Proteome of a LAM-lineage clinical isolate of Mycobacterium tuberculosis compared with H37Rv

A clinical Mycobacterium tuberculosis isolate of the Latin American-Mediterranean (LAM, lineage 4.3) genotype from the Western Cape of South Africa was compared with the laboratory reference strain H37Rv. Both were grown in culture, and whole-cell proteins were separated by SDS-PAGE and analysed by LC-MS/MS with spectral counting. Differences reflect the genetic background of the strains rather than any treatment.

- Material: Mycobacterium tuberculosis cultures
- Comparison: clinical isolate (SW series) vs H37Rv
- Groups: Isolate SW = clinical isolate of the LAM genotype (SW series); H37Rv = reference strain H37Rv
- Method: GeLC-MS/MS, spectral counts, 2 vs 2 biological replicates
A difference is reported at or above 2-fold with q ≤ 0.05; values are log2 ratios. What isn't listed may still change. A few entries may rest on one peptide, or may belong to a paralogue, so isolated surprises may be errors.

Of 2932 proteins tested, 4 were higher and 9 lower in “Isolate SW” than in “H37Rv”.

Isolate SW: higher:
- eis (N-acetyltransferase Eis) [+2.3]

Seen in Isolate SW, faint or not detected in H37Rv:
- moaC3 (Cyclic pyranopterin monophosphate synthase 3) [2/2 replicates]
- Rv3322c (Possible methyltransferase) [2/2 replicates]
- Rv1844c [2/2 replicates]

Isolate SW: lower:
- Rv1687c (Probable conserved ATP-binding protein ABC transporter) [-4.2]
- uvrA (UvrABC system protein A) [-2.7]
- gyrA (DNA gyrase subunit A) [-2.0]
- Rv3269 [-1.9]
- polA (DNA polymerase I) [-1.9]
- Rv2467 [-1.7]
- alaS (Alanine--tRNA ligase) [-1.7]

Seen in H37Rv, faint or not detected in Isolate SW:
- helY (Probable helicase HelY) [2/2 replicates]
- end (Probable endonuclease 4) [2/2 replicates]

The aminoglycoside acetyltransferase Eis is higher in the clinical isolate; raised Eis expression is a known route to low-level kanamycin resistance, although drug susceptibility of the isolate is not reported here. Several proteins of DNA replication and repair, including UvrA, gyrase subunit A, DNA polymerase I, the helicase HelY and endonuclease IV, are lower in the isolate, with HelY and endonuclease IV not detected. Strain-specific genomic differences between H37Rv and LAM strains may explain proteins seen in only one of them.